# Rab11b (Ras-related protein Rab-11B) in Rattus norvegicus

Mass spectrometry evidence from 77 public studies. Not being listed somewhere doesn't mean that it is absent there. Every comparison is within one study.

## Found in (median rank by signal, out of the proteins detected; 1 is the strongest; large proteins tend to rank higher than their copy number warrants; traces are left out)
Sertoli cells  no. 97 of 4400 (1 study)
cultured neuronal cells  no. 130 of 6300 (1 study)
glomerulus  no. 160 of 6200 (1 study)
kidney tubules  no. 170 of 5900 (1 study)
spermatocytes  no. 160 of 4300 (1 study)
spermatids  no. 190 of 4200 (1 study)
lung  no. 220 of 5100 (3 studies, 170 to 520)
testis  no. 190 of 3000 (4 studies, 140 to 250)
PC12 cells  no. 210 of 3600 (3 studies, 210 to 320)
frontal cortex  no. 270 of 4800 (1 study)
kidney  no. 240 of 4000 (6 studies, 76 to 280)
prostate  no. 260 of 3900 (1 study)
brain  no. 240 of 3000 (8 studies, middle half 200 to 420)
medial amygdala  no. 320 of 4500 (1 study)
INS-1E cells  no. 380 of 6300 (2 studies, 300 to 450)
trigeminal ganglion  no. 360 of 4800 (1 study)
spinal cord  no. 380 of 5500 (4 studies, 170 to 700)
R28 cells  no. 340 of 4200 (1 study)
bone marrow mesenchymal stromal cells  no. 470 of 7300 (1 study)
cochlea  no. 250 of 2000 (1 study)
blood  no. 220 of 1400 (1 study)
cerebellar white matter  no. 430 of 4900 (1 study)
atrial cardiomyocytes  no. 410 of 4400 (1 study)
spleen  no. 360 of 2600 (1 study)
hippocampus  no. 520 of 4800 (5 studies, 260 to 680)
cerebellum molecular layer  no. 560 of 5100 (1 study)
heart  no. 510 of 4000 (11 studies, middle half 390 to 720)
cardiomyocytes  no. 520 of 4000 (3 studies, 190 to 820)
heart left ventricle  no. 520 of 3600 (2 studies, 320 to 720)
urine  no. 380 of 1900 (1 study)
NR8383 cells  no. 690 of 6000 (1 study)
thymus  no. 570 of 3800 (1 study)
skeletal muscle  no. 490 of 2600 (2 studies, 470 to 510)
liver  no. 550 of 2500 (9 studies, middle half 520 to 730)
bronchoalveolar lavage fluid  no. 420 of 1100 (1 study)
neurointermediate lobe of pituitary  no. 1100 of 7400 (2 studies, 960 to 1200)
INS-1 cells  no. 940 of 5000 (1 study)
cardiomyocyte-neuron co-culture  no. 660 of 2500 (1 study)
muscle  no. 540 of 1400 (1 study)
visual cortex  no. 640 of 1900 (1 study)
primitive heart tube  no. 1300 of 7100 (1 study)
heart primordium  no. 1300 of 7200 (1 study)
submandibular gland  no. 1200 of 4700 (1 study)
biotube graft  no. 720 of 1600 (1 study)
liver microtissues  no. 580 of 880 (1 study)

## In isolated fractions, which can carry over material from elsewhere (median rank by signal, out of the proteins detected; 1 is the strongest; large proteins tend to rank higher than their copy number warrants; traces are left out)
brain, synaptic vesicles  no. 72 of 2300 (2 studies, 58 to 85)
BxPC-3 cells, extracellular vesicles (Homo sapiens with Rattus norvegicus)  no. 80 of 960 (1 study)
hippocampus, synaptosomes  no. 240 of 2100 (1 study)
cardiomyocytes, membranes and myofilaments  no. 200 of 1500 (1 study)
INS-1E cells, membranes  no. 540 of 9300 (1 study)
INS-1E cells, nucleus  no. 630 of 9300 (1 study)
PC12 cells, culture medium  no. 380 of 1900 (1 study)
right ventricle, mitochondria  no. 480 of 2500 (1 study)
spermatids, manchette  no. 440 of 1700 (1 study)
cultured neurons, membranes  no. 650 of 2300 (1 study)
liver, microsomes  no. 1100 of 5400 (1 study)
INS-1E cells, cytoplasm  no. 1600 of 6800 (1 study)

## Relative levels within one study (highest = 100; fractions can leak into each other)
brain 100, lung 88, kidney 84, testis 81, down to liver 23
kidney 100, lung 75, testis 68, skeletal muscle 34
testis 100, kidney 96, brain 92, liver 36
fractions of INS-1E cells: whole 100, nucleus 72, membranes 58, cytoplasm 19

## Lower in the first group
Tbx18 transduction vs GFP transduction [neonatal rat ventricular myocytes in culture]: 1.4x (n=5)

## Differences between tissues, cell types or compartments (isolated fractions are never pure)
synaptic vesicle fraction vs synaptosome fraction [Rattus norvegicus brain]: 6.4x higher (n=3)
brain vs liver [Rattus norvegicus]: 2.5x higher (n=3)
cytoplasm vs total lysate [Rattus norvegicus INS-1E cells]: 7.8x lower (n=3)
membrane fraction vs total lysate [Rattus norvegicus INS-1E cells]: 2.1x lower (n=3)
kidney vs liver [Rattus norvegicus]: 2.5x higher (n=3)
liver vs brain [Rattus norvegicus]: 4.7x lower (n=8, technical repeats)
leg muscle vs kidney [Rattus norvegicus]: 2.7x lower (n=4)
testis vs liver, both fresh frozen [Rattus norvegicus]: 2.2x higher (n=4)
testis vs liver [Rattus norvegicus]: 2.5x higher (n=3)